Rho GTPase-activating protein 9 (ARHGAP9), Homo sapiens

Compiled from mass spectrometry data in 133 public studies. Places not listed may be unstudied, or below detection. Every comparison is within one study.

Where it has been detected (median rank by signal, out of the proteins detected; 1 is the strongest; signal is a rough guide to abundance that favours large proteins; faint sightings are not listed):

* sputum | #390 of 2600 (1 study)
* blood neutrophils | #540 of 3500 (10 studies, middle half 470 to 740)
* neutrophils | #590 of 2900 (5 studies, 490 to 1600)
* iPSC-derived microglia | #1500 of 6500 (3 studies, 880 to 1700)
* low-density neutrophils | #1100 of 3200 (1 study)
* vertebra bone marrow | #1400 of 5400 (1 study)
* memory T cells | #1500 of 5500 (1 study)
* naive T cells | #1500 of 5400 (1 study)
* peripheral blood mononuclear cells | #1500 of 5900 (5 studies, 1400 to 2700)
* spleen | #1200 of 3200 (1 study)
* CD4+ T cells | #1900 of 7700 (3 studies, 1300 to 2700)
* CD4+CCR6+ T cells | #1600 of 5000 (1 study)
* chronic lymphocytic leukemia cells | #1400 of 3800 (3 studies, 1200 to 1800)
* conventional CD4+ T cells | #1200 of 3000 (1 study)
* AML blasts | #1700 of 5800 (2 studies, 1300 to 2200)
* monocytes (Homo sapiens with Zika virus) | #1200 of 2800 (1 study)
* pleura | #1800 of 5500 (1 study)
* B cells | #1600 of 4400 (2 studies, 1300 to 1900)
* regulatory T cells | #1400 of 3100 (1 study)
* naive B cells | #1400 of 3300 (2 studies, 1200 to 1600)
* vertebra | #1900 of 5700 (1 study)
* pelvis bone marrow | #1900 of 5500 (1 study)
* mobilized peripheral blood CD34+ cells | #2400 of 8300 (1 study)
* microglia | #2200 of 7200 (1 study)
* monocytes | #1400 of 2900 (4 studies, 1300 to 1900)
* CD8+ T cell clones | #1400 of 2800 (1 study)
* CD8+ T cells | #1400 of 2600 (1 study)
* intermediate monocytes | #1800 of 4100 (1 study)
* leukemic stem/progenitor cells | #2500 of 7800 (1 study)
* pelvis | #2100 of 5400 (1 study)
* CD3+ T cells | #1600 of 3100 (1 study)
* JeKo-1 cells | #2100 of 5500 (1 study)
* tonsil | #2100 of 5000 (1 study)
* CD34+ hematopoietic stem/progenitor cells | #2400 of 7000 (1 study)
* T cells | #1900 of 4200 (6 studies, 910 to 2600)
* TEX cells | #2400 of 6800 (1 study)
* nasal mucosa | #1900 of 4000 (1 study)
* THP-1 cells | #2500 of 6100 (10 studies, middle half 2000 to 3100)
* head and neck squamous cell carcinoma tumor | #3100 of 9200 (1 study)
* peripheral blood leukemia cells | #2400 of 5600 (3 studies, 2400 to 2900)
* iPSC-derived macrophages | #2400 of 5300 (3 studies, 1600 to 2400)
* gingival crevicular fluid (Homo sapiens with microbial community) | #1700 of 2500 (1 study)
* SKM-1 cells | #2600 of 6000 (1 study)
* peripheral blood AML blasts | #2600 of 5500 (1 study)
* liver | #2800 of 6100 (3 studies, 160 to 5300)
* induced regulatory T cells | #2100 of 3500 (1 study)
* U937 cells | #3000 of 6800 (2 studies, 2800 to 3100)
* THP-1 macrophages | #2700 of 5200 (6 studies, 2000 to 3400)
* monocyte-derived macrophages | #2800 of 5700 (4 studies, 2100 to 3300)
* activated CD4+ T cells | #2200 of 3400 (1 study)
* MUTZ-3 cells | #2400 of 4200 (1 study)
* THP-1 macrophages (Homo sapiens with Vaccinia virus) | #3200 of 7200 (1 study)
* MOLM-13 cells | #3300 of 7600 (2 studies, 2600 to 4100)
* MV4-11 cells | #3300 of 7400 (3 studies, 2800 to 5000)
* OCI-AML2 cells | #3000 of 6100 (1 study)
* AML cells | #3000 of 5800 (4 studies, 1700 to 4600)
* blood | #2300 of 3400 (1 study)
* lung | #3900 of 9800 (2 studies, 3300 to 4600)
* CD4+ CAR-T cells | #2900 of 5100 (1 study)
* CD8+ CAR-T cells | #3200 of 6400 (1 study)
* Jurkat cells | #3500 of 7600 (4 studies, 2600 to 3800)
* U1 cells (Homo sapiens with Human immunodeficiency virus 1) | #3300 of 6400 (1 study)
* peripheral blood leukocytes | #2600 of 4100 (1 study)
* skull | #3000 of 5100 (1 study)
* ML-2 cells | #3200 of 5800 (1 study)
* CD34+ bone marrow cells | #2700 of 4100 (1 study)
* D283 Med cells | #4200 of 9600 (1 study)
* ME-1 cells | #3300 of 5800 (1 study)
* melanoma | #3700 of 7300 (1 study)
* Ramos cells | #3700 of 6800 (1 study)
* PLB-985 cells | #3500 of 5900 (1 study)
* K562 cells | #4200 of 8100 (2 studies, 3500 to 4900)
* liver metastasis | #3900 of 7000 (1 study)
* Kasumi-1 cells | #3600 of 5900 (1 study)
* Burkitt lymphoma tumor | #3300 of 4900 (1 study)
* KG-1 cells | #3700 of 6000 (1 study)
* OCI-Ly1 cells | #4300 of 7900 (1 study)
* OCI-AML3 cells | #3800 of 6000 (1 study)
* OCI-AML5 cells | #3900 of 5900 (1 study)
* HMy2.C1R cells | #4500 of 7700 (1 study)
* lymphoma cell lines | #5000 of 9100 (1 study)
* HEL92.1.7 cells | #4000 of 5800 (1 study)
* SEM cells | #4900 of 8100 (1 study)
* metastatic pancreatic ductal adenocarcinoma tumor | #4600 of 7000 (1 study)
* mesenchymal stem cells | #5000 of 7500 (1 study)
* KBM-7 cells | #5100 of 7500 (1 study)
* T-ALL cells | #5200 of 7500 (1 study)
* colorectal tumor | #6800 of 10000 (1 study)

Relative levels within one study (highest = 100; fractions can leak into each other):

* haematopoietic and lymphoid cancer cell lines 100, bone cancer cell lines 17, upper aerodigestive tract cancer cell lines 15, central nervous system cancer cell lines 14, down to prostate cancer cell lines 11
* SKM-1 cells 100, OCI-AML2 cells 71, ML-2 cells 64, THP-1 cells 62, down to NB4 cells 12
* TALL-104 cells 100, COG-LL-355h cells 80, MOLT-16 cells 75, COG-LL-356h cells 71, down to 697 cells 20
* NOMO-1 cells 100, K562 cells 14, MOLM-16 cells 10

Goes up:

* 14 days on 2D polystyrene vs day 0 — CD34-positive hematopoietic stem cells from mobilized peripheral blood of healthy donors, expanded in vitro — 1.8× (n=4)
* day 1 vs day 0 of neuronal differentiation — H9 human embryonic stem cells differentiating into induced neurons by NGN2 induction — 6.7× (n=2)
* day 2 vs day 0 of neuronal differentiation — H9 human embryonic stem cells differentiating into induced neurons by NGN2 induction — 9.5× (n=2)
* day 4 vs day 0 of neuronal differentiation — H9 human embryonic stem cells differentiating into induced neurons by NGN2 induction — 6.7× (n=2)
* day 6 vs day 0 of neuronal differentiation — H9 human embryonic stem cells differentiating into induced neurons by NGN2 induction — 5.3× (n=2); this study has 3 more such comparisons
* day 3 of neuronal differentiation vs undifferentiated iPSCs — human KOLF2.1J iPSCs differentiated into neurons in culture — 160× (n=5)
* day 7 of neuronal differentiation vs undifferentiated iPSCs — human KOLF2.1J iPSCs differentiated into neurons in culture — 99× (n=5)
* day 10 of neuronal differentiation vs undifferentiated iPSCs — human KOLF2.1J iPSCs differentiated into neurons in culture — 41× (n=5)
* lymphocyte-rich hepatocellular carcinoma vs adjacent normal tissue — formalin-fixed paraffin-embedded liver tissue from patients with hepatocellular carcinoma — 1.8× (n=13)
* CTCF degradation by IAA (48 h) vs untreated — human SEM B-cell acute lymphoblastic leukemia cells carrying an auxin-inducible degron on CTCF — 1.3× (n=3)
* periprosthetic joint infection vs non-infectious arthroplasty failure — sonicate fluid from arthroplasty components removed at revision surgery from people — 16× (n=24)
* MVA infection (12 h) vs mock-infected (12 h) — PMA-differentiated human THP-1 macrophages — 1.4× (n=2)
* MVA infection with cytosine arabinoside (12 h) vs mock-infected (12 h) — PMA-differentiated human THP-1 macrophages — 1.3× (n=2)

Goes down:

* EBV infection (2 days) vs uninfected — primary B cells isolated from human peripheral blood and cultured — 1.6× (n=3)
* EBV infection (4 days) vs uninfected — primary B cells isolated from human peripheral blood and cultured — 2× (n=3)
* EBV infection (7 days) vs uninfected — primary B cells isolated from human peripheral blood and cultured — 2× (n=3)
* EBV infection (14 days) vs uninfected — primary B cells isolated from human peripheral blood and cultured — 2.4× (n=3)
* EBV infection (28 days) vs uninfected — primary B cells isolated from human peripheral blood and cultured — 3.2× (n=3)
* 48 h after BCR stimulation vs before stimulation — primary chronic lymphocytic leukemia B cells from peripheral blood of patients, cultured ex vivo — 2.2× (n=6)
* 96 h after BCR stimulation vs before stimulation — primary chronic lymphocytic leukemia B cells from peripheral blood of patients, cultured ex vivo — 3× (n=6)
* M1 macrophages vs monocytes — monocyte-derived myeloid cells from healthy human blood donors vs monocytes from healthy human blood donors — 2.5× (n=3)
* M2 macrophages vs monocytes — monocyte-derived myeloid cells from healthy human blood donors vs monocytes from healthy human blood donors — 3.2× (n=3)
* doxycycline-induced EWSR1-FLI1 knockdown vs untreated — human MHH-ES-1 Ewing sarcoma cells with doxycycline-inducible EWSR1-FLI1 shRNA — 1.9× (n=3)
* CAF-induced MDSC vs immature dendritic cells — monocyte-derived myeloid cells from healthy human blood donors — 1.6× (n=3)
* ELX/TEZ/IVA treatment vs baseline before treatment — sputum of people with cystic fibrosis — 1.6× (n=23)
* chronic vs acute stimulation at day 6 — in vitro stimulated primary human T cells — 2.2× (n=3)
* chronic vs acute stimulation at day 8 — in vitro stimulated primary human T cells — 2.1× (n=3)

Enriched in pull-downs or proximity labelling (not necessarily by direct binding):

* EV RNA-tagged pull-down vs control, 5 h co-incubation — RNA-binding protein pull-downs from human Jurkat T cells co-incubated with EVs from RBE cells — quantified only in EV RNA 5 h (n=3)

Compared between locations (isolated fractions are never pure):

* immune-enriched vs tumor-enriched cellular neighborhood — archival FFPE triple-negative breast cancer tissue, laser-microdissected cellular neighborhoods — quantified only in immune-enriched (n=4)
* low-density vs normal-density neutrophils, both from G-CSF-treated donors — Homo sapiens — 2.2× lower (n=6)
* low-density vs normal-density neutrophils, both after surgery — Homo sapiens — 2.9× lower (n=4)
* skull vs vertebra — Homo sapiens — 1.5× lower (n=15)

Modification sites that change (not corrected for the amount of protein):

* S203 phosphorylation (Q9BRR9): 30 min anti-IgM stimulation vs unstimulated, both with DMSO solvent — human BL-2 Burkitt lymphoma cells — 1.3× higher (n=2)
* S475 phosphorylation (Q9BRR9): CRP-XL (10 µg/ml, 5 min) vs resting — washed blood platelets from healthy adult volunteers — 1.5× lower (n=5)
* S500 phosphorylation (Q9BRR9): SCF (8 min) vs untreated — human skin-derived mast cells cultured from skin — quantified only in SCF 8 min (n=3)
* S500 phosphorylation (Q9BRR9): SCF (8 min) vs untreated — human skin-derived mast cells cultured from foreskin tissue — quantified only in SCF 8 min (n=3)